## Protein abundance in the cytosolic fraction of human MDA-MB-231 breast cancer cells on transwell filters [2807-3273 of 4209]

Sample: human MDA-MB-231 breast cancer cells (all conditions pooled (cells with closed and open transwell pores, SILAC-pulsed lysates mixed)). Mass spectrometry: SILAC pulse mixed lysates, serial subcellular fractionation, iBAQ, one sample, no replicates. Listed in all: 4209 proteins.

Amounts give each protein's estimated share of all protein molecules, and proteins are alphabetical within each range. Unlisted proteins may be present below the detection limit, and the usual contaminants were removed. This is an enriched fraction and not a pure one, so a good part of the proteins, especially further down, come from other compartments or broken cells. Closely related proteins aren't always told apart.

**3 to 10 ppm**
gene	accession	name
ABI2	Q9NYB9	Abl interactor 2
ACAA2	P42765	3-ketoacyl-CoA thiolase, mitochondrial
ACTMAP	Q5BKX5	Actin maturation protease
AFDN	P55196	Afadin
AIFM1	O95831	Apoptosis-inducing factor 1, mitochondrial
ANKHD1	Q8IWZ3	Ankyrin repeat and KH domain-containing protein 1
ANKRD28	O15084	Serine/threonine-protein phosphatase 6 regulatory ankyrin repeat subunit A
APP	P05067	Amyloid-beta precursor protein
APPL2	Q8NEU8	DCC-interacting protein 13-beta
ARHGAP5	Q13017	Rho GTPase-activating protein 5
ARPIN	Q7Z6K5	Arpin
ARR3	P36575	Arrestin-C
ATG16L1	Q676U5	Autophagy-related protein 16-1
ATL2	Q8NHH9	Atlastin-2
ATP5PD	O75947	ATP synthase peripheral stalk subunit d, mitochondrial
ATP6V0D1	P61421	V-type proton ATPase subunit d 1
B4DLN1	B4DLN1	Mitochondrial dicarboxylate carrier
BAIAP2	Q9UQB8	BAR/IMD domain-containing adapter protein 2
BAK1	Q16611	Bcl-2 homologous antagonist/killer
BET1	O15155	BET1 homolog
BOP1	Q14137	Ribosome biogenesis protein BOP1
C3orf38	Q5JPI3	Uncharacterized protein C3orf38
CASP2	P42575	Caspase-2
CBL	P22681	E3 ubiquitin-protein ligase CBL
CCDC88A	Q3V6T2	Girdin
CD276	Q5ZPR3	CD276 antigen
CD99L2	Q8TCZ2	CD99 antigen-like protein 2
CDKN2AIP	Q9NXV6	CDKN2A-interacting protein
CFAP20	Q9Y6A4	Cilia- and flagella-associated protein 20
CHD4	Q14839	Chromodomain-helicase-DNA-binding protein 4
CHML	P26374	Rab proteins geranylgeranyltransferase component A 2
CLPTM1	O96005	Putative lipid scramblase CLPTM1
CNOT1	A5YKK6	CCR4-NOT transcription complex subunit 1
CNOT7	Q9UIV1	CCR4-NOT transcription complex subunit 7
COL1A1	P02452	Collagen alpha-1(I) chain
COMMD10	Q9Y6G5	COMM domain-containing protein 10
CPSF3	Q9UKF6	Cleavage and polyadenylation specificity factor subunit 3
CTU2	Q2VPK5	Cytoplasmic tRNA 2-thiolation protein 2
CWC27	Q6UX04	Spliceosome-associated protein CWC27 homolog
CWF19L1	Q69YN2	CWF19-like protein 1
CXorf38	Q8TB03	Uncharacterized protein CXorf38
CYBC1	Q9BQA9	Cytochrome b-245 chaperone 1
CYP2A13/CYP2A7	Q16696	Cytochrome P450 2A13
DAP3	P51398	Small ribosomal subunit protein mS29
DCAF11	Q8TEB1	DDB1- and CUL4-associated factor 11
DCAF7	P61962	DDB1- and CUL4-associated factor 7
DHX16	O60231	Pre-mRNA-splicing factor ATP-dependent RNA helicase DHX16
DIS3L2	Q8IYB7	DIS3-like exonuclease 2
DNAH8	Q96JB1	Dynein axonemal heavy chain 8
DNAJB4	Q9UDY4	DnaJ homolog subfamily B member 4
DPM1	O60762	Dolichol-phosphate mannosyltransferase subunit 1
DPYD	Q12882	Dihydropyrimidine dehydrogenase [NADP(+)]
ECI1	P42126	Enoyl-CoA delta isomerase 1, mitochondrial
EHBP1	Q8NDI1	EH domain-binding protein 1
EIF2D	P41214	Eukaryotic translation initiation factor 2D
EIF4G3	O43432	Eukaryotic translation initiation factor 4 gamma 3
EMC3	Q9P0I2	ER membrane protein complex subunit 3
EXOC1	Q9NV70	Exocyst complex component 1
FAF2	Q96CS3	FAS-associated factor 2
FAHD2A/FAHD2B	Q96GK7	Oxaloacetate tautomerase FAHD2A, mitochondrial
FAM118B	Q9BPY3	Protein FAM118B
FAM120B	Q96EK7	Constitutive coactivator of peroxisome proliferator-activated receptor gamma
FBXL12	Q9NXK8	F-box/LRR-repeat protein 12
FBXO7	Q9Y3I1	F-box only protein 7
FMN1	Q68DA7	Formin-1
FRYL	O94915	Protein furry homolog-like
FTSJ3	Q8IY81	pre-rRNA 2'-O-ribose RNA methyltransferase FTSJ3
GINS1	Q14691	DNA replication complex GINS protein PSF1
GIT1	Q9Y2X7	ARF GTPase-activating protein GIT1
GIT2	Q14161	ARF GTPase-activating protein GIT2
GLIPR2	Q9H4G4	Golgi-associated plant pathogenesis-related protein 1
GPR89B/GPR89A	P0CG08	Golgi pH regulator B
GSK3B	P49841	Glycogen synthase kinase-3 beta
GTF2E2	P29084	Transcription initiation factor IIE subunit beta
GTF2I	P78347	General transcription factor II-I
GUK1	Q16774	Guanylate kinase
GUSB	P08236	Beta-glucuronidase
HCFC1	A6NEM2	Host cell factor 1
HDHD2	Q9H0R4	Haloacid dehalogenase-like hydrolase domain-containing protein 2
HMGA2	P52926	High mobility group protein HMGI-C
HSF1	Q00613	Heat shock factor protein 1
HTRA2	O43464	Serine protease HTRA2, mitochondrial
IMPA2	O14732	Inositol monophosphatase 2
IMPACT	Q9P2X3	Protein IMPACT
KCTD14	Q9BQ13	BTB/POZ domain-containing protein KCTD14
KIAA1217	Q5T5P2	Sickle tail protein homolog
KIF15	Q9NS87	Kinesin-like protein KIF15
KIF23	Q02241	Kinesin-like protein KIF23
KIFC1	Q9BW19	Kinesin-like protein KIFC1
KLHL22	Q53GT1	Kelch-like protein 22
KYAT1	Q16773	Kynurenine--oxoglutarate transaminase 1
LIG1	P18858	DNA ligase 1
LRCH3	Q96II8	DISP complex protein LRCH3
LSS	P48449	Lanosterol synthase
LUC7L3	O95232	Luc7-like protein 3
LYSMD2	Q8IV50	LysM and putative peptidoglycan-binding domain-containing protein 2
MAP3K20	Q9NYL2	Mitogen-activated protein kinase kinase kinase 20
MAPK8	P45983	Mitogen-activated protein kinase 8
MAX	P61244	Protein max
MBNL2	Q5VZF2	Muscleblind-like protein 2
MCCC2	Q9HCC0	Methylcrotonoyl-CoA carboxylase beta chain, mitochondrial
MEPCE	Q7L2J0	7SK snRNA methylphosphate capping enzyme
METTL1	Q9UBP6	tRNA (guanine-N(7)-)-methyltransferase
METTL13	Q8N6R0	eEF1A lysine and N-terminal methyltransferase
METTL2B	Q6P1Q9	tRNA N(3)-cytidine methyltransferase METTL2B
METTL3	Q86U44	N(6)-adenosine-methyltransferase catalytic subunit METTL3
METTL5	Q9NRN9	rRNA N(6)-adenosine-methyltransferase METTL5
MIS12	Q9H081	Protein MIS12 homolog
MLEC	Q14165	Malectin
MMGT1	Q8N4V1	ER membrane protein complex subunit 5
MRPL24	Q96A35	Large ribosomal subunit protein uL24m
MRPS22	P82650	Small ribosomal subunit protein mS22
MRPS31	Q92665	Small ribosomal subunit protein mS31
MTCL2	O94964	Microtubule cross-linking factor 2
MTMR1	Q13613	Phosphatidylinositol-3-phosphate phosphatase MTMR1
MTRR	Q9UBK8	Methionine synthase reductase
MYBBP1A	Q9BQG0	Myb-binding protein 1A
NARS2	Q96I59	Asparaginyl-tRNA synthetase
NDUFA10	O95299	NADH dehydrogenase [ubiquinone] 1 alpha subcomplex subunit 10, mitochondrial
NOB1	Q9ULX3	RNA-binding protein NOB1
NOMO1/NOMO2/NOMO3	Q15155	BOS complex subunit NOMO1
NT5DC3	Q86UY8	5'-nucleotidase domain-containing protein 3
NUP153	P49790	Nuclear pore complex protein Nup153
OSBPL9	Q96SU4	Oxysterol-binding protein-related protein 9
OTUB2	Q96DC9	Ubiquitin thioesterase OTUB2
PDCL	Q13371	Phosducin-like protein
PFKFB4	Q16877	6-phosphofructo-2-kinase/fructose-2,6-bisphosphatase 4
PI4K2A	Q9BTU6	Phosphatidylinositol 4-kinase type 2-alpha
PIK3R4	Q99570	Phosphoinositide 3-kinase regulatory subunit 4
PLCG2	P16885	1-phosphatidylinositol 4,5-bisphosphate phosphodiesterase gamma-2
PLOD1	Q02809	Procollagen-lysine,2-oxoglutarate 5-dioxygenase 1
PMM1	Q92871	Phosphomannomutase 1
POGLUT3	Q7Z4H8	Protein O-glucosyltransferase 3
POLD2	P49005	DNA polymerase delta subunit 2
POLD3	Q15054	DNA polymerase delta subunit 3
POLR1G	O15446	DNA-directed RNA polymerase I subunit RPA34
POP1	Q99575	Ribonucleases P/MRP protein subunit POP1
PRKAB1	Q9Y478	5'-AMP-activated protein kinase subunit beta-1
PRKD2	Q9BZL6	Serine/threonine-protein kinase D2
PRPF40A	O75400	Pre-mRNA-processing factor 40 homolog A
PSEN1	P49768	Presenilin-1
PTP4A1/PTP4A2	Q93096	Protein tyrosine phosphatase type IVA 1
PWP1	Q13610	Periodic tryptophan protein 1 homolog
QSOX2	Q6ZRP7	Sulfhydryl oxidase 2
RAB12	Q6IQ22	Ras-related protein Rab-12
RAB8B	Q92930	Ras-related protein Rab-8B
RAB9A	P51151	Ras-related protein Rab-9A
RABEPK	Q7Z6M1	Rab9 effector protein with kelch motifs
RALB	P11234	Ras-related protein Ral-B
RANBP2	P49792	E3 SUMO-protein ligase RanBP2
RAP1A	P62834	Ras-related protein Rap-1A
RBM33	Q96EV2	RNA-binding protein 33
RBM42	Q9BTD8	RNA-binding protein 42
RECQL	P46063	ATP-dependent DNA helicase Q1
RETREG3	Q86VR2	Reticulophagy regulator 3
RIOK1	Q9BRS2	Serine/threonine-protein kinase RIO1
RPAIN	Q86UA6	RPA-interacting protein
RPS27L	Q71UM5	Ribosomal protein eS27-like
RPS6KA4	O75676	Ribosomal protein S6 kinase alpha-4
RRAGA/RRAGB	Q7L523	Ras-related GTP-binding protein A
RSRC2	Q7L4I2	Arginine/serine-rich coiled-coil protein 2
SAC3D1	A6NKF1	SAC3 domain-containing protein 1
SCARB2	Q14108	Lysosome membrane protein 2
SCRN3	Q0VDG4	Secernin-3
SHARPIN	Q9H0F6	Sharpin
SLC2A14/SLC2A3	Q8TDB8	Solute carrier family 2, facilitated glucose transporter member 14
SMARCA5	O60264	SWI/SNF-related matrix-associated actin-dependent regulator of chromatin subfamily A member 5
SMG9	Q9H0W8	Nonsense-mediated mRNA decay factor SMG9
SMU1	Q2TAY7	WD40 repeat-containing protein SMU1
SNCG	O76070	Gamma-synuclein
SNUPN	O95149	Snurportin-1
SNX16	P57768	Sorting nexin-16
SNX4	O95219	Sorting nexin-4
SNX7	Q9UNH6	Sorting nexin-7
SPAG5	Q96R06	Sperm-associated antigen 5
SRPK2	P78362	SRSF protein kinase 2
SRRM1	Q8IYB3	Serine/arginine repetitive matrix protein 1
SRSF4	Q08170	Serine/arginine-rich splicing factor 4
STAT2	P52630	Signal transducer and activator of transcription 2
STK26	Q9P289	Serine/threonine-protein kinase 26
STUB1	Q9UNE7	E3 ubiquitin-protein ligase CHIP
STX6	O43752	Syntaxin-6
STX8	Q9UNK0	Syntaxin-8
SUN2	Q9UH99	SUN domain-containing protein 2
SVIL	O95425	Supervillin
TACC1	O75410	Transforming acidic coiled-coil-containing protein 1
TACSTD2	P09758	Tumor-associated calcium signal transducer 2
TBL2	Q9Y4P3	Transducin beta-like protein 2
TDP1	Q9NUW8	Tyrosyl-DNA phosphodiesterase 1
TFE3	P19532	Transcription factor E3
TLE3	Q04726	Transducin-like enhancer protein 3
TM9SF2	Q99805	Transmembrane 9 superfamily member 2
TMEM63B	Q5T3F8	Mechanosensitive cation channel TMEM63B
TNPO2	O14787	Transportin-2
TOM1	O60784	Target of Myb1 membrane trafficking protein
TOR1AIP2	Q8NFQ8	Torsin-1A-interacting protein 2
TRAM2	Q15035	Translocating chain-associated membrane protein 2
TRAPPC12	Q8WVT3	Trafficking protein particle complex subunit 12
TSSC4	Q9Y5U2	U5 small nuclear ribonucleoprotein TSSC4
UCKL1	Q9NWZ5	Uridine-cytidine kinase-like 1
UQCRQ	O14949	Cytochrome b-c1 complex subunit 8
VHL	P40337	von Hippel-Lindau disease tumor suppressor
VIPAS39	Q9H9C1	Spermatogenesis-defective protein 39 homolog
VPS16	Q9H269	Vacuolar protein sorting-associated protein 16 homolog
VPS26B	Q4G0F5	Vacuolar protein sorting-associated protein 26B
VPS33B	Q9H267	Vacuolar protein sorting-associated protein 33B
VPS53	Q5VIR6	Vacuolar protein sorting-associated protein 53 homolog
WASHC4	Q2M389	WASH complex subunit 4
WBP11	Q9Y2W2	WW domain-binding protein 11
WDR11	Q9BZH6	WD repeat-containing protein 11
WDR37	Q9Y2I8	WD repeat-containing protein 37
WDR48	Q8TAF3	WD repeat-containing protein 48
WDR6	Q9NNW5	tRNA (34-2'-O)-methyltransferase regulator WDR6
WIPI2	Q9Y4P8	WD repeat domain phosphoinositide-interacting protein 2
XYLB	O75191	Xylulose kinase
ZC3H4	Q9UPT8	Zinc finger CCCH domain-containing protein 4

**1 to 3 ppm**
gene	accession	protein
AAGAB	Q6PD74	Alpha- and gamma-adaptin-binding protein p34
ACAD9	Q9H845	Complex I assembly factor ACAD9, mitochondrial
ACADM	P11310	Medium-chain specific acyl-CoA dehydrogenase, mitochondrial
ACSL5	Q9ULC5	Long-chain-fatty-acid--CoA ligase 5
ADAR	P55265	Double-stranded RNA-specific adenosine deaminase
AFAP1	Q8N556	Actin filament-associated protein 1
AFMID	Q63HM1	Kynurenine formamidase
AGAP2	Q99490	Arf-GAP with GTPase, ANK repeat and PH domain-containing protein 2
AJUBA	Q96IF1	LIM domain-containing protein ajuba
ALG5	Q9Y673	Dolichyl-phosphate beta-glucosyltransferase
ALKBH5	Q6P6C2	RNA demethylase ALKBH5
ANAPC7	Q9UJX3	Anaphase-promoting complex subunit 7
ANKMY2	Q8IV38	Ankyrin repeat and MYND domain-containing protein 2
ANKRD17	O75179	Ankyrin repeat domain-containing protein 17
ANKRD54	Q6NXT1	Ankyrin repeat domain-containing protein 54
ANKS1A	Q92625	Ankyrin repeat and SAM domain-containing protein 1A
APAF1	O14727	Apoptotic protease-activating factor 1
ARHGAP12	Q8IWW6	Rho GTPase-activating protein 12
ARHGEF28	Q8N1W1	Rho guanine nucleotide exchange factor 28
ARMC9	Q7Z3E5	LisH domain-containing protein ARMC9
ARRB2	P32121	Beta-arrestin-2
ATG13	O75143	Autophagy-related protein 13
AURKA	O14965	Aurora kinase A
AXL	P30530	Tyrosine-protein kinase receptor UFO
BAG4	O95429	BAG family molecular chaperone regulator 4
BCLAF1	Q9NYF8	Bcl-2-associated transcription factor 1
BCR	P11274	Breakpoint cluster region protein
BIRC2/BIRC3	Q13490	Baculoviral IAP repeat-containing protein 2
C2orf69	Q8N8R5	Mitochondrial protein C2orf69
C9orf78	Q9NZ63	Splicing factor C9orf78
CASTOR1	Q8WTX7	Cytosolic arginine sensor for mTORC1 subunit 1
CCDC82	Q8N4S0	Coiled-coil domain-containing protein 82
CCDC85C	A6NKD9	Coiled-coil domain-containing protein 85C
CD68	P34810	Macrosialin
CDC42BPA	Q5VT25	Serine/threonine-protein kinase MRCK alpha
CDC42BPB	Q9Y5S2	Serine/threonine-protein kinase MRCK beta
CDC42EP3	Q9UKI2	Cdc42 effector protein 3
CDC5L	Q99459	Cell division cycle 5-like protein
CDC73	Q6P1J9	Parafibromin
CDK11B/CDK11A	P21127	Cyclin-dependent kinase 11B
CDK9	P50750	Cyclin-dependent kinase 9
CELF1	Q92879	CUGBP Elav-like family member 1
CEP85	Q6P2H3	Centrosomal protein of 85 kDa
CERCAM	Q5T4B2	Inactive glycosyltransferase 25 family member 3
CHCHD4	Q8N4Q1	Mitochondrial intermembrane space import and assembly protein 40
CHUK	O15111	Inhibitor of nuclear factor kappa-B kinase subunit alpha
CKAP2	Q8WWK9	Cytoskeleton-associated protein 2
CLASP2	O75122	CLIP-associating protein 2
COA4	Q9NYJ1	Cytochrome c oxidase assembly factor 4 homolog, mitochondrial
COG1	Q8WTW3	Conserved oligomeric Golgi complex subunit 1
COG3	Q96JB2	Conserved oligomeric Golgi complex subunit 3
COG5	Q9UP83	Conserved oligomeric Golgi complex subunit 5
COL6A1	P12109	Collagen alpha-1(VI) chain
CRTC2	Q53ET0	CREB-regulated transcription coactivator 2
CSTF3	Q12996	Cleavage stimulation factor subunit 3
CTU1	Q7Z7A3	Cytoplasmic tRNA 2-thiolation protein 1
CUL3	Q13618	Cullin-3
CYB5R1	Q9UHQ9	NADH-cytochrome b5 reductase 1
DCAF1	Q9Y4B6	DDB1- and CUL4-associated factor 1
DCBLD2	Q96PD2	Discoidin, CUB and LCCL domain-containing protein 2
DCUN1D5/DCUN1D4	Q9BTE7	DCN1-like protein 5
DDX41	Q9UJV9	Probable ATP-dependent RNA helicase DDX41
DHCR24	Q15392	Delta(24)-sterol reductase
DIAPH3	Q9NSV4	Protein diaphanous homolog 3
DIP2B	Q9P265	Disco-interacting protein 2 homolog B
DNAJC13	O75165	DnaJ homolog subfamily C member 13
DNASE2	O00115	Deoxyribonuclease-2-alpha
DPP7	Q9UHL4	Dipeptidyl peptidase 2
EML3	Q32P44	Echinoderm microtubule-associated protein-like 3
EPN2	O95208	Epsin-2
ERC1	Q8IUD2	ELKS/Rab6-interacting/CAST family member 1
EVI5L	Q96CN4	EVI5-like protein
EXOC7	Q9UPT5	Exocyst complex component 7
FADS2	O95864	Acyl-CoA 6-desaturase
FAM162A	Q96A26	Protein FAM162A
FAM177A1	Q8N128	Protein FAM177A1
FBXL8	Q96CD0	F-box/LRR-repeat protein 8
FBXO3	Q9UK99	F-box only protein 3
FHOD1	Q9Y613	FH1/FH2 domain-containing protein 1
FRMD6	Q96NE9	FERM domain-containing protein 6
GALNT2	Q10471	Polypeptide N-acetylgalactosaminyltransferase 2
GGH	Q92820	Gamma-glutamyl hydrolase
GIGYF2	Q6Y7W6	GRB10-interacting GYF protein 2
GNA13	Q14344	Guanine nucleotide-binding protein subunit alpha-13
GRK2/GRK3	P25098	Beta-adrenergic receptor kinase 1
GTF2E1	P29083	General transcription factor IIE subunit 1
GTF3C4	Q9UKN8	General transcription factor 3C polypeptide 4
HADH	Q16836	Hydroxyacyl-coenzyme A dehydrogenase, mitochondrial
HAUS1	Q96CS2	HAUS augmin-like complex subunit 1
HAUS4	Q9H6D7	HAUS augmin-like complex subunit 4
HAUS5	O94927	HAUS augmin-like complex subunit 5
HCCS	P53701	Holocytochrome c-type synthase
HEATR6	Q6AI08	HEAT repeat-containing protein 6
HRAS	P01112	GTPase HRas
HTATIP2	Q9BUP3	Protein HTATIP2
HVCN1	Q96D96	Voltage-gated hydrogen channel 1
INPPL1	O15357	Phosphatidylinositol 3,4,5-trisphosphate 5-phosphatase 2
IRF2BPL	Q9H1B7	Probable E3 ubiquitin-protein ligase IRF2BPL
ITCH	Q96J02	E3 ubiquitin-protein ligase Itchy homolog
ITGAV	P06756	Integrin alpha-V
KCTD9	Q7L273	BTB/POZ domain-containing protein KCTD9
KGD4	P82909	Alpha-ketoglutarate dehydrogenase component 4
KIF2C	Q99661	Kinesin-like protein KIF2C
KIF3A	Q9Y496	Kinesin-like protein KIF3A
LARP7	Q4G0J3	La-related protein 7
LCLAT1	Q6UWP7	Lysocardiolipin acyltransferase 1
LGALS8	O00214	Galectin-8
LIMCH1	Q9UPQ0	LIM and calponin homology domains-containing protein 1
LMO7	Q8WWI1	LIM domain only protein 7
LPCAT1	Q8NF37	Lysophosphatidylcholine acyltransferase 1
LRSAM1	Q6UWE0	E3 ubiquitin-protein ligase LRSAM1
LYRM7	Q5U5X0	Complex III assembly factor LYRM7
MALT1	Q9UDY8	Mucosa-associated lymphoid tissue lymphoma translocation protein 1
MAP4K5	Q9Y4K4	Mitogen-activated protein kinase kinase kinase kinase 5
MCAM	P43121	Cell surface glycoprotein MUC18
MELTF	P08582	Melanotransferrin
METTL14	Q9HCE5	N(6)-adenosine-methyltransferase non-catalytic subunit METTL14
MKI67	P46013	Proliferation marker protein Ki-67
MLPH	Q9BV36	Melanophilin
MOV10	Q9HCE1	Helicase MOV-10
MRPL13	Q9BYD1	Large ribosomal subunit protein uL13m
MRPL49	Q13405	Large ribosomal subunit protein mL49
MRPL9	Q9BYD2	Large ribosomal subunit protein bL9m
MRPS27	Q92552	Small ribosomal subunit protein mS27
MTFP1	Q9UDX5	Mitochondrial fission process protein 1
MTMR6	Q9Y217	Phosphatidylinositol-3,5-bisphosphate 3-phosphatase MTMR6
MTREX	P42285	Exosome RNA helicase MTR4
MTX1	Q13505	Metaxin-1
MUC5B	Q9HC84	Mucin-5B
MYL6B	P14649	Myosin light chain 6B
NAA16	Q6N069	N-alpha-acetyltransferase 16, NatA auxiliary subunit
NACC1	Q96RE7	Nucleus accumbens-associated protein 1
NCKIPSD	Q9NZQ3	NCK-interacting protein with SH3 domain
NDUFB9	Q9Y6M9	NADH dehydrogenase [ubiquinone] 1 beta subcomplex subunit 9
NDUFS3	O75489	NADH dehydrogenase [ubiquinone] iron-sulfur protein 3, mitochondrial
NES	P48681	Nestin
NEXN	Q0ZGT2	Nexilin
NOL10	Q9BSC4	Nucleolar protein 10
NOL7	Q9UMY1	U3 small nucleolar RNA-associated protein NOL7
NUP107	P57740	Nuclear pore complex protein Nup107
NUP54	Q7Z3B4	Nucleoporin p54
OCRL	Q01968	Inositol polyphosphate 5-phosphatase OCRL
OPA1	O60313	Dynamin-like GTPase OPA1, mitochondrial
OSBPL8	Q9BZF1	Oxysterol-binding protein-related protein 8
P3H2	Q8IVL5	Prolyl 3-hydroxylase 2
PAK1	Q13153	Serine/threonine-protein kinase PAK 1
PARG	Q86W56	Poly(ADP-ribose) glycohydrolase
PATL1	Q86TB9	Protein PAT1 homolog 1
PCF11	O94913	Pre-mRNA cleavage complex 2 protein Pcf11
PCIF1	Q9H4Z3	mRNA (2'-O-methyladenosine-N(6)-)-methyltransferase
PCM1	Q15154	Pericentriolar material 1 protein
PDE4DIP	Q5VU43	Myomegalin
PDHX	O00330	Pyruvate dehydrogenase protein X component, mitochondrial
PIGU	Q9H490	GPI-anchor transamidase component PIGU
PLCD1	P51178	1-phosphatidylinositol 4,5-bisphosphate phosphodiesterase delta-1
PLEKHO2	Q8TD55	Pleckstrin homology domain-containing family O member 2
PLRG1	O43660	Pleiotropic regulator 1
POLD1	P28340	DNA polymerase delta catalytic subunit
POLDIP2	Q9Y2S7	Polymerase delta-interacting protein 2
POLR2I	P36954	DNA-directed RNA polymerase II subunit RPB9
POP4	O95707	Ribonuclease P protein subunit p29
PPP1R12C	Q9BZL4	Protein phosphatase 1 regulatory subunit 12C
PPP3CB	P16298	Serine/threonine-protein phosphatase 2B catalytic subunit beta isoform
PRIM2	P49643	DNA primase large subunit
PYGO2	Q9BRQ0	Pygopus homolog 2
RABGEF1	Q9UJ41	Rab5 GDP/GTP exchange factor
RAD21	O60216	Double-strand-break repair protein rad21 homolog
RAI14	Q9P0K7	Ankycorbin
RASA2	Q15283	Ras GTPase-activating protein 2
RB1	P06400	Retinoblastoma-associated protein
RBMS1/RBMS3	P29558	RNA-binding motif, single-stranded-interacting protein 1
RBPJ	Q06330	Recombining binding protein suppressor of hairless
REEP3	Q6NUK4	Receptor expression-enhancing protein 3
RELB	Q01201	Transcription factor RelB
REPIN1	Q9BWE0	DNA-binding protein REPIN1
RFTN1	Q14699	Raftlin
RIDA	P52758	2-iminobutanoate/2-iminopropanoate deaminase
RIN1	Q13671	Ras and Rab interactor 1
RIPOR1	Q6ZS17	Rho family-interacting cell polarization regulator 1
RIT1	Q92963	GTP-binding protein Rit1
RNF213	Q63HN8	E3 ubiquitin-protein ligase RNF213
RP2	O75695	Protein XRP2
RPA3	P35244	Replication protein A 14 kDa subunit
RPP38	P78345	Ribonuclease P protein subunit p38
RPP40	O75818	Ribonuclease P protein subunit p40
RPUSD2	Q8IZ73	Pseudouridylate synthase RPUSD2
RRP1B	Q14684	Ribosomal RNA processing protein 1 homolog B
SAMM50	Q9Y512	Sorting and assembly machinery component 50 homolog
SCRIB	Q14160	Protein scribble homolog
SDF4	Q9BRK5	45 kDa calcium-binding protein
SDHB	P21912	Succinate dehydrogenase [ubiquinone] iron-sulfur subunit, mitochondrial
SEPTIN8	Q92599	Septin-8
SIRT1	Q96EB6	NAD-dependent protein deacetylase sirtuin-1
SKIC8	Q9GZS3	Superkiller complex protein 8
SLC25A4	P12235	ADP/ATP translocase 1
SLC35E1	Q96K37	Solute carrier family 35 member E1
SLTM	Q9NWH9	SAFB-like transcription modulator
SMAD5/SMAD1	Q99717	Mothers against decapentaplegic homolog 5
SMG8	Q8ND04	Nonsense-mediated mRNA decay factor SMG8
SMYD3	Q9H7B4	Histone-lysine N-methyltransferase SMYD3
SNRNP40	Q96DI7	U5 small nuclear ribonucleoprotein 40 kDa protein
SNRPB2	P08579	U2 small nuclear ribonucleoprotein B''
SNTB2	Q13425	Beta-2-syntrophin
SNX21	Q969T3	Sorting nexin-21
SPIRE1	Q08AE8	Protein spire homolog 1
SPTLC2	O15270	Serine palmitoyltransferase 2
SRC	P12931	Proto-oncogene tyrosine-protein kinase Src
SREK1	Q8WXA9	Splicing regulatory glutamine/lysine-rich protein 1
SSH1	Q8WYL5	Protein phosphatase Slingshot homolog 1
STAM2	O75886	Signal transducing adapter molecule 2
STAT6	P42226	Signal transducer and activator of transcription 6
STIM1	Q13586	Stromal interaction molecule 1
STK3	Q13188	Serine/threonine-protein kinase 3
SUPT6H	Q7KZ85	Transcription elongation factor SPT6
TAP1	Q03518	Antigen peptide transporter 1
TASOR2	Q5VWN6	Protein TASOR 2
TBC1D24	Q9ULP9	TBC1 domain family member 24
TBRG4	Q969Z0	FAST kinase domain-containing protein 4
TELO2	Q9Y4R8	Telomere length regulation protein TEL2 homolog
TGOLN2	O43493	Trans-Golgi network integral membrane protein 2
THOC2	Q8NI27	THO complex subunit 2
TIMM9	Q9Y5J7	Mitochondrial import inner membrane translocase subunit Tim9
TKFC	Q3LXA3	Triokinase/FMN cyclase
TMEM165	Q9HC07	Putative divalent cation/proton antiporter TMEM165
TNFRSF10B	O14763	Tumor necrosis factor receptor superfamily member 10B
TOM1L1	O75674	TOM1-like protein 1
TRIM2	Q9C040	Tripartite motif-containing protein 2
TRIM26	Q12899	Tripartite motif-containing protein 26
TRIM38	O00635	E3 ubiquitin-protein ligase TRIM38
TRMT1L	Q7Z2T5	tRNA (guanine(27)-N(2))-dimethyltransferase
TTC17	Q96AE7	Tetratricopeptide repeat protein 17
TTC39C	Q8N584	Tetratricopeptide repeat protein 39C
TTC4	O95801	Tetratricopeptide repeat protein 4
TTN	Q8WZ42	Titin
TUBGCP4	Q9UGJ1	Gamma-tubulin complex component 4
TUT7	Q5VYS8	Terminal uridylyltransferase 7
UBE4B	O95155	Ubiquitin conjugation factor E4 B
URI1	O94763	Unconventional prefoldin RPB5 interactor 1
USP11	P51784	Ubiquitin carboxyl-terminal hydrolase 11
USP4	Q13107	Ubiquitin carboxyl-terminal hydrolase 4
UTRN	P46939	Utrophin
VAPB	O95292	Vesicle-associated membrane protein-associated protein B/C
VMP1	Q96GC9	Vacuole membrane protein 1
VPS33A	Q96AX1	Vacuolar protein sorting-associated protein 33A
VPS37A	Q8NEZ2	Vacuolar protein sorting-associated protein 37A
VPS4A	Q9UN37	Vacuolar protein sorting-associated protein 4A
WDHD1	O75717	WD repeat and HMG-box DNA-binding protein 1
WDR45	Q9Y484	WD repeat domain phosphoinositide-interacting protein 4
ZFR	Q96KR1	Zinc finger RNA-binding protein
ZFTRAF1	P0DTL6	Zinc finger TRAF-type-containing protein 1
ZNHIT2	Q9UHR6	Zinc finger HIT domain-containing protein 2